Title: Streptomyces albus uvrA UvrABC system protein A [D6AVS6]

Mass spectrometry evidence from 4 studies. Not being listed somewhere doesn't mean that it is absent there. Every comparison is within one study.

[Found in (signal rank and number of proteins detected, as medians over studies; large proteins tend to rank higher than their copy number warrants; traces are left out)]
• cultured cells — rank 310 of 1600 (4 studies, 93 to 560)

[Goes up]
• 1 copy of CYP119 vs control strain without CYP119 — Streptomyces albus cultures grown in test tubes for 1 day — 1.9x (n=6)
• 3 copies of CYP119 vs control strain without CYP119 — Streptomyces albus cultures grown in test tubes for 1 day — 2x (n=6)